# Mus musculus Solute carrier family 15 member 3 (Slc15a3)

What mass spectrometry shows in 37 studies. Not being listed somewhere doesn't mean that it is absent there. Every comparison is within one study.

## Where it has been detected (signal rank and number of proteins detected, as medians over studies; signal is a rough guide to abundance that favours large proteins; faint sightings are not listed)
  liver-recruited macrophages — no. 970 of 4600 (1 study)
  J774A.1 cells — no. 1200 of 5900 (1 study)
  cultured microglia — no. 2000 of 7000 (1 study)
  spinal cord macrophages — no. 2700 of 8400 (1 study)
  BV-2 cells — no. 2500 of 7100 (2 studies, 2200 to 2900)
  bone marrow-derived dendritic cells (Mus musculus with Murine coronavirus) — no. 1600 of 2600 (1 study)
  bone marrow-derived dendritic cells — no. 1900 of 3200 (1 study)
  alveolar macrophages — no. 2100 of 4000 (1 study)
  splenic red pulp macrophages — no. 3000 of 6400 (1 study)
  lung neutrophils — no. 2500 of 4200 (1 study)
  bone marrow-derived macrophages — no. 3200 of 6200 (6 studies, 1700 to 5200)
  microglia — no. 4600 of 7400 (1 study)

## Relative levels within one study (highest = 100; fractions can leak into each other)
  cultured microglia 100, BV-2 cells 62, microglia 1

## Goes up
  primary B cells from mouse lymph nodes, activated in culture | LPS + IL-4 stimulation vs naive | quantified only in LPS + IL-4 (n=3)
  primary B cells from mouse lymph nodes | activated vs naive | quantified only in Activated control (n=3)
  CD19+ B cells sorted from lymph nodes of adult C57BL/6 mice | LPS and IL-4 (24 h) vs naive | quantified only in LPS + IL-4 (n=3)
  membrane fraction of bone marrow cells from INR leukemic mice co-cultured with bone marrow endothelial cells | Compound 27 Elovl1 inhibitor (7 days) vs vehicle | 3.8× (n=3)
  GM-CSF-induced bone marrow-derived dendritic cells from mice | MHV-A59 infection (16 h) vs mock | 2.4× (n=3)
  bone marrow-derived macrophages from mice | LPS (24 h) vs untreated, wild type | 2.7× (n=3)
  bone marrow-derived macrophages differentiated in vitro with M-CSF from C57BL/6J mice | LPS (10 ng/ml, 24 h) vs untreated | 3× (n=4)
  primary CD4+ T cells from mice transduced with a Foxk1 vector vs primary CD4+ T cells from mice transduced with an empty vector | FOXK1 overexpression vs empty vector, both activated with CD3/CD28 for 48 h | 1.7× (n=4)
  primary CD4+ T cells from mice transduced with an empty vector | CD3/CD28 activation for 48 h vs non-stimulated, empty vector | quantified only in Control 48 h (n=4)
  immortalized adult-derived mouse microglial (IMG) cells | LPS (24 h) vs untreated, in wild type cells | 9.3× (n=3)
  immortalized adult-derived mouse microglial (IMG) cells | LPS (24 h) vs untreated, in Kdm5b knockout cells | 8.8× (n=3)
  immortalised bone marrow-derived macrophages (iBMDM) from mice, control sgRNA | LPS (12 h) vs untreated | 3× (n=4)
  immortalized bone-marrow-derived macrophages from mice | Pam3CSK4 (100 ng/mL, 6 h) vs untreated | 3.8× (n=3)
  immortalized bone-marrow-derived macrophages from mice | Pam3CSK4 priming then transfected Kdo2-lipid A vs untreated | 6.1× (n=3)
  immortalized bone-marrow-derived macrophages from mice | Pam3CSK4 priming then transfected lipid IVa vs untreated | 3.6× (n=3)
  immortalized mouse macrophages (wild type) | LPS (6 h) vs untreated | 6.9× (n=3)
  immortalized mouse macrophages (wild type) | LPS (24 h) vs untreated | 15× (n=3)
  immortalized mouse macrophages with CRISPR MARCKS knockout | LPS (24 h) vs untreated, in MARCKS knockout cells | 6.3× (n=3)
  extracellular vesicles from J774 mouse macrophage cultures | Coxiella burnetii infection vs uninfected | 2×
  liver of mice | CDAHFD vs regular chow | quantified only in CDAHFD (n=6)
  liver of male C57BL/6 mice | CCl4 vs olive oil control | 2.9× (n=3)
  cytoplasmic fraction of livers from 3-month-old C57BL/6 mice | hepatocyte-specific Atg7 knockout vs control | 4×
  cytoplasmic fraction of livers from 3-month-old C57BL/6 mice | hepatocyte Atg7 knockout with p62 T352A vs control | 4.8×
  mouse macrophages in culture | Neisseria OMVs (50 µg/mL, 24 h) vs PBS | 5× (n=3)
  macrophages differentiated in culture from mouse Hoxb8 progenitors with M-CSF | LPS (100 ng/ml, 24 h) vs untrained | quantified only in LPS (n=4)
  macrophages differentiated in culture from mouse Hoxb8 progenitors with M-CSF | poly(I:C) (10 µg/ml, 24 h) vs untrained | quantified only in poly(I:C) (n=4)
  MutuDC dendritic cell line from mouse | CpG vs mock | quantified only in CpG (n=3)
  mouse RAW264.7 macrophage cell line | IFN-γ and LPS (24 h) vs untreated | 51× (n=3, technical repeats)
  RAW264.7-Dox-Cas9 mouse macrophage cells with Cas9 induced by doxycycline | LPS vs untreated, in ROSA control knockout cells | 4.4× (n=3)
  in vitro-expanded IL-17-producing γδ T cells from mouse lymph nodes | IL-1β and IL-23 (psoriatic) vs IL-7 alone (homeostatic) | 3.2× (n=12)

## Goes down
  splenic CD23+ B cells from mice, purified and stimulated in vitro | TLR9 ligand added vs none, in wild-type B cells stimulated with anti-IgM and anti-CD40 | 2.1× (n=4)
  splenic CD23+ B cells from mice, purified and stimulated in vitro | TLR9 ligand added vs none, in Rock1 knockout B cells stimulated with anti-IgM and anti-CD40 | 2.5× (n=4)
  bone marrow-derived macrophages differentiated in vitro with M-CSF from C57BL/6J mice | LPS plus dexamethasone vs LPS alone (24 h) | 2.9× (n=4)
  immortalized adult-derived mouse microglial (IMG) cells | Kdm5b knockout pool vs wild type | 1.5× (n=3)
  liver of male C57BL/6 mice | NPLC0393 vs no NPLC0393, both with CCl4 | 2.8× (n=3)

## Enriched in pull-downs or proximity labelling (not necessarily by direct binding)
  streptavidin pull-downs of biotin-tetrazine clicked proteins from mouse DC2.4 dendritic cells | 10 µM sterculic acid vs vehicle, both after 100 ng/mL LPS for 24 h | 2.7× (n=3)
  acyl-biotin exchange pull-downs from immortalized mouse bone marrow-derived macrophages | hydroxylamine-treated vs no-hydroxylamine control, untreated cells | quantified only in untreated HA+ (n=3)
  lysosome immunoprecipitates from liver of adult mice | LysoTag (L+) lysosome IP vs control (L-) IP | 37× (n=3)